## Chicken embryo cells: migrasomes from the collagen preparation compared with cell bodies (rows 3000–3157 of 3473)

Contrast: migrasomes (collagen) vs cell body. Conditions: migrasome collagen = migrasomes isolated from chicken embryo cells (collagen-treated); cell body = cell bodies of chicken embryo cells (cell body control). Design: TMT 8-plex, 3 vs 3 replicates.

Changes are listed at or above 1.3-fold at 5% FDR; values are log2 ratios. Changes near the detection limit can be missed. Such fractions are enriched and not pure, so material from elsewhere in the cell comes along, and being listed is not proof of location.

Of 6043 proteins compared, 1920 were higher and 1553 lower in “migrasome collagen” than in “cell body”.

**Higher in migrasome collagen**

| symbol | name | log2 ratio | replicates agreeing |
| --- | --- | --- | --- |
| CPAMD8 | Kazal-like domain-containing protein | +0.7 | 3/3 |
| ATP5PB | ATP synthase F(0) complex subunit B1, mitochondrial | +0.7 | 3/3 |
| LUM | Lumican | +0.7 | 3/3 |
| SAMM50 | POTRA domain-containing protein | +0.7 | 3/3 |
| ADD3 | Aldolase_II domain-containing protein | +0.7 | 3/3 |
| FGR | Tyrosine-protein kinase | +0.7 | 3/3 |
| CRB2 | Uncharacterized protein | +0.7 | 3/3 |
| SGPL1 | Uncharacterized protein | +0.7 | 3/3 |
| ATP5L | ATP synthase subunit | +0.7 | 3/3 |
| HPCAL1 | Hippocalcin-like protein 1 | +0.7 | 3/3 |
| PTTG1IP | PSI domain-containing protein | +0.7 | 3/3 |
| MBLAC2 | Acyl-coenzyme A thioesterase MBLAC2 | +0.7 | 3/3 |
| PTRF | Leucine zipper protein | +0.7 | 3/3 |
| IL1RAP | Uncharacterized protein | +0.7 | 3/3 |
| RALGAPA1 | Rap-GAP domain-containing protein | +0.7 | 3/3 |
| SLC30A7 | Zinc transporter 7 | +0.7 | 3/3 |
| HS6ST1 | Heparan-sulfate 6-O-sulfotransferase 1 | +0.7 | 3/3 |
| DFNA5 | Uncharacterized protein | +0.7 | 3/3 |
| LOC107049128 | Uncharacterized protein | +0.7 | 3/3 |
| FAM198B | Golgi associated kinase 1B | +0.7 | 3/3 |
| CTSH | Uncharacterized protein | +0.7 | 3/3 |
| APLP2 | Uncharacterized protein | +0.7 | 3/3 |
| HBB | Hemoglobin subunit beta | +0.7 | 3/3 |
| HSD17B7 | Uncharacterized protein | +0.7 | 3/3 |
| SEC61B | Protein transport protein Sec61 subunit beta | +0.7 | 3/3 |
| TMEM55A | Phosphatidylinositol-4,5-bisphosphate 4-phosphatase | +0.7 | 3/3 |
| DDX41 | RNA helicase | +0.7 | 3/3 |
| RPL9 | 60S ribosomal protein L9 | +0.7 | 3/3 |
| JAM2 | Uncharacterized protein | +0.7 | 3/3 |
| SLC25A20 | Uncharacterized protein | +0.7 | 3/3 |
| TLN1 | Talin-1 | +0.7 | 3/3 |
| SPRYD7 | SPRY domain-containing protein 7 | +0.7 | 3/3 |
| FAM69B | PIP49_N domain-containing protein | +0.7 | 3/3 |
| RPL23A | Ribosomal_L23eN domain-containing protein | +0.7 | 3/3 |
| ATP13A3 | Cation-transporting ATPase | +0.7 | 3/3 |
| NDUFB5 | Complex I-SGDH | +0.7 | 3/3 |
| A0A1D5P9R1 | Uncharacterized protein | +0.7 | 3/3 |
| LLGL1 | Uncharacterized protein | +0.7 | 3/3 |
| TSPAN13 | Uncharacterized protein | +0.7 | 3/3 |
| HERC4 | HECT domain-containing protein | +0.7 | 3/3 |
| FNDC3B | Uncharacterized protein | +0.7 | 3/3 |
| ABCD3 | Uncharacterized protein | +0.7 | 3/3 |
| RND3 | Rho family GTPase 3 | +0.7 | 3/3 |
| RER1 | Protein RER1 | +0.7 | 3/3 |
| LOC107050411 | Uncharacterized protein | +0.7 | 3/3 |
| ROBO2 | Uncharacterized protein | +0.7 | 3/3 |
| GRHPR | Uncharacterized protein | +0.7 | 3/3 |
| NDUFS8 | Complex I-23kD | +0.7 | 3/3 |
| CAPN6 | Calpain catalytic domain-containing protein | +0.7 | 3/3 |
| DOCK1 | Uncharacterized protein | +0.7 | 3/3 |
| FERMT2 | PH domain-containing protein | +0.7 | 3/3 |
| ATP5J | ATP synthase-coupling factor 6, mitochondrial | +0.7 | 3/3 |
| MFGE8 | Lactadherin | +0.7 | 3/3 |
| DCHS1 | Uncharacterized protein | +0.7 | 3/3 |
| ATP9A | Phospholipid-transporting ATPase | +0.7 | 3/3 |
| AIFM2 | Pyr_redox_2 domain-containing protein | +0.7 | 3/3 |
| LOC420860 | Transmembrane protein 14C | +0.7 | 3/3 |
| LOC107050476 | Capsid protein p27, alternate cleaved 1 | +0.7 | 3/3 |
| CCDC88A | Calponin-homology (CH) domain-containing protein | +0.7 | 3/3 |
| HEPH | Uncharacterized protein | +0.7 | 3/3 |
| ALAS2 | 5-aminolevulinate synthase, erythroid-specific, mitochondrial | +0.7 | 3/3 |
| ARHGEF10 | DH domain-containing protein | +0.7 | 3/3 |
| GALNT6 | Polypeptide N-acetylgalactosaminyltransferase | +0.7 | 3/3 |
| SLC25A22 | Uncharacterized protein | +0.7 | 3/3 |
| SURF1 | Surfeit locus protein 1 | +0.7 | 3/3 |
| LGALS8 | Galectin | +0.7 | 3/3 |
| DLC1 | Rho GTPase-activating protein 7 | +0.7 | 3/3 |
| ENDOD1 | Uncharacterized protein | +0.7 | 3/3 |
| FURIN | Trans Golgi network protease furin | +0.7 | 3/3 |
| NF2 | FERM domain-containing protein | +0.7 | 3/3 |
| TGFBI | Transforming growth factor-beta-induced protein ig-h3 | +0.7 | 3/3 |
| SEPT2 | Septin-type G domain-containing protein | +0.7 | 3/3 |
| SLC11A2 | Uncharacterized protein | +0.7 | 3/3 |
| DYNLT1 | Uncharacterized protein | +0.7 | 3/3 |
| SFXN4 | Uncharacterized protein | +0.7 | 3/3 |
| A0A3Q2U2V1 | Uncharacterized protein | +0.7 | 3/3 |
| DPP4 | Dipeptidyl peptidase 4 | +0.7 | 3/3 |
| SLC25A46 | Mitochondrial outer membrane protein SLC25A46 | +0.7 | 3/3 |
| MLYCD | Uncharacterized protein | +0.7 | 3/3 |
| RDH11 | Uncharacterized protein | +0.7 | 3/3 |
| NDUFS3 | Complex I-30kD | +0.7 | 3/3 |
| Mylk | Myosin light chain kinase, smooth muscle | +0.7 | 3/3 |
| NDUFB8 | NADH dehydrogenase [ubiquinone] 1 beta subcomplex subunit 8, mitochondrial | +0.7 | 3/3 |
| PDE3A | Phosphodiesterase | +0.7 | 3/3 |
| LIMS1 | LIM domain-containing protein | +0.7 | 3/3 |
| ARAP3 | Uncharacterized protein | +0.7 | 3/3 |
| SLC9A3R2 | Na(+)/H(+) exchange regulatory cofactor NHE-RF | +0.7 | 3/3 |
| COX4I1 | Uncharacterized protein | +0.7 | 3/3 |
| SRPRA | SRP54 domain-containing protein | +0.6 | 3/3 |
| RPL31 | 60S ribosomal protein L31 | +0.6 | 3/3 |
| SFXN2 | Sidoreflexin | +0.6 | 3/3 |
| ACBD7 | ACB domain-containing protein | +0.6 | 3/3 |
| ATP5O | ATP synthase peripheral stalk subunit OSCP | +0.6 | 3/3 |
| C14orf2 | 6.8 kDa mitochondrial proteolipid | +0.6 | 3/3 |
| ERO1A | Uncharacterized protein | +0.6 | 3/3 |
| PITPNM2 | DDHD domain-containing protein | +0.6 | 3/3 |
| NDUFA2 | NADH dehydrogenase [ubiquinone] 1 alpha subcomplex subunit 2 | +0.6 | 3/3 |
| VNN1 | CN hydrolase domain-containing protein | +0.6 | 3/3 |
| NDUFB9 | Complex I-B22 | +0.6 | 3/3 |
| HBAD | Hemoglobin subunit alpha-D | +0.6 | 3/3 |
| SDHA | Succinate dehydrogenase [ubiquinone] flavoprotein subunit, mitochondrial | +0.6 | 3/3 |
| DLG1 | Uncharacterized protein | +0.6 | 3/3 |
| MT-CO2 | Cytochrome c oxidase subunit 2 | +0.6 | 3/3 |
| PEX3 | Peroxisomal assembly protein PEX3 | +0.6 | 3/3 |

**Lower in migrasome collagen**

| symbol | name | log2 ratio | replicates agreeing |
| --- | --- | --- | --- |
| WIPF2 | WH2 domain-containing protein | -0.4 | 3/3 |
| DNAJB4 | J domain-containing protein | -0.4 | 3/3 |
| SRP54 | Signal recognition particle 54 kDa protein | -0.4 | 3/3 |
| IREB2 | Iron-responsive element-binding protein 2 | -0.4 | 3/3 |
| ACO1 | Citrate hydro-lyase | -0.4 | 3/3 |
| XRN1 | Uncharacterized protein | -0.4 | 3/3 |
| TPI1 | Triosephosphate isomerase | -0.4 | 3/3 |
| TRMT1L | TRMT1-like protein | -0.4 | 3/3 |
| E1BV10 | Chromosome alignment maintaining phosphoprotein 1 | -0.4 | 3/3 |
| PLEKHF2 | Pleckstrin homology domain-containing family F member 2 | -0.4 | 3/3 |
| PCIF1 | WW domain-containing protein | -0.4 | 3/3 |
| ACADL | Long-chain specific acyl-CoA dehydrogenase, mitochondrial | -0.4 | 3/3 |
| PITRM1 | Pitrilysin metalloproteinase 1 | -0.4 | 3/3 |
| PSMA7 | Proteasome subunit alpha type | -0.4 | 3/3 |
| RAD21 | Uncharacterized protein | -0.4 | 3/3 |
| REPS1 | Uncharacterized protein | -0.4 | 3/3 |
| TPM3 | Uncharacterized protein | -0.4 | 3/3 |
| STRAP | Serine-threonine kinase receptor-associated protein | -0.4 | 3/3 |
| TBC1D15 | Rab-GAP TBC domain-containing protein | -0.4 | 3/3 |
| PAPSS1 | 3'-phosphoadenosine-5'-phosphosulfate synthase | -0.4 | 3/3 |
| ATP5A1W | ATP synthase subunit alpha | -0.4 | 3/3 |
| SRM | PABS domain-containing protein | -0.4 | 3/3 |
| PAFAH1B2 | Platelet-activating factor acetylhydrolase IB subunit beta | -0.4 | 3/3 |
| LGALS3 | Galectin | -0.4 | 3/3 |
| PPP1R7 | LRRcap domain-containing protein | -0.4 | 3/3 |
| VPS45 | Uncharacterized protein | -0.4 | 3/3 |
| WDR59 | GATOR2 complex protein WDR59 | -0.4 | 3/3 |
| MED17 | Mediator of RNA polymerase II transcription subunit 17 | -0.4 | 3/3 |
| ESD | S-formylglutathione hydrolase | -0.4 | 3/3 |
| RFC3 | AAA domain-containing protein | -0.4 | 3/3 |
| LOC107051050 | Uncharacterized protein | -0.4 | 3/3 |
| A0A3Q2UE34 | AIRS_C domain-containing protein | -0.4 | 3/3 |
| HCFC2 | Uncharacterized protein | -0.4 | 3/3 |
| ANK3 | Uncharacterized protein | -0.4 | 3/3 |
| SH3GLB1 | Endophilin-B1 | -0.4 | 3/3 |
| GSS | Glutathione synthetase | -0.4 | 3/3 |
| PUS1 | PseudoU_synth_1 domain-containing protein | -0.4 | 3/3 |
| RBM23 | Uncharacterized protein | -0.4 | 3/3 |
| ACO2 | Aconitate hydratase, mitochondrial | -0.4 | 3/3 |
| ST13P5 | TPR_REGION domain-containing protein | -0.4 | 3/3 |
| DIS3L2 | DIS3-like exonuclease 2 | -0.4 | 3/3 |
| RNLS | Amino_oxidase domain-containing protein | -0.4 | 3/3 |
| EARS2 | Nondiscriminating glutamyl-tRNA synthetase EARS2, mitochondrial | -0.4 | 3/3 |
| MED1 | Mediator of RNA polymerase II transcription subunit 1 | -0.4 | 3/3 |
| GAS2 | Uncharacterized protein | -0.4 | 3/3 |
| VPS8 | Uncharacterized protein | -0.4 | 3/3 |
| NUB1 | Uncharacterized protein | -0.4 | 3/3 |
| QKI | Protein quaking | -0.4 | 3/3 |
| EIF4A2 | Eukaryotic initiation factor 4A-II | -0.4 | 3/3 |
| ADRM1 | Proteasomal ubiquitin receptor ADRM1 | -0.4 | 3/3 |
| YTHDF1 | YTH domain-containing protein | -0.4 | 3/3 |
| SH3GLB2 | Endophilin-B2 | -0.4 | 3/3 |
| LOC107049486 | N-acetyltransferase domain-containing protein | -0.4 | 3/3 |
| LOC107050492 | Glutathione S-transferase | -0.4 | 3/3 |